**A0A3Q2U3S6 – Protoporphyrinogen oxidase, Gallus gallus**

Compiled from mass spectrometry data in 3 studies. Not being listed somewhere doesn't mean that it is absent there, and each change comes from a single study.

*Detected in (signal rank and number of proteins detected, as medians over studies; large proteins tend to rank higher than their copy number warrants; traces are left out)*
chondrogenic micromass culture: #2600 of 5900 (1 study)
bursa of Fabricius (Gallus gallus with Reticuloendotheliosis virus): #3300 of 5600 (1 study)

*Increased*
day 15 vs day 1 of chondrogenic culture [chondrogenic micromass cultures from chicken embryonic limb bud chondroprogenitor cells]: 1.5-fold (n=3)
day 6 vs day 1 of chondrogenic culture [chondrogenic micromass cultures from chicken embryonic limb bud chondroprogenitor cells]: 1.8-fold (n=3)

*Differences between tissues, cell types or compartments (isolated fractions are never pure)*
migrasomes (trypsin) vs cell body [Gallus gallus embryo cells]: 2.1-fold higher (n=2)